# Alg11 GDP-Man:Man(3)GlcNAc(2)-PP-Dol alpha-1,2-mannosyltransferase in Drosophila melanogaster

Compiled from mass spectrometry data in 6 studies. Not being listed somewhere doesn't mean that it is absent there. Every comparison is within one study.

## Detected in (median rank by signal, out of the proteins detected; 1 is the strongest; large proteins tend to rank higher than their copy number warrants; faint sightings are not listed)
S2R+ cells	no. 1300 of 4200 (1 study)
prepupa	no. 2600 of 6900 (1 study)
larva	no. 3000 of 5100 (2 studies, 3000 to 3100)
head	no. 3400 of 5800 (2 studies, 3200 to 3700)

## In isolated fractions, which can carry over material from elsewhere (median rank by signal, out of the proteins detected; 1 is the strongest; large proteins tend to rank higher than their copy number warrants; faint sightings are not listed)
L2-4 cells, membranes	no. 1100 of 3900 (1 study)

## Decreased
POLγ exonuclease-deficient mtDNA mutator vs tamas wild-type control [fat body of third instar Drosophila melanogaster larvae]: 1.6x (n=4)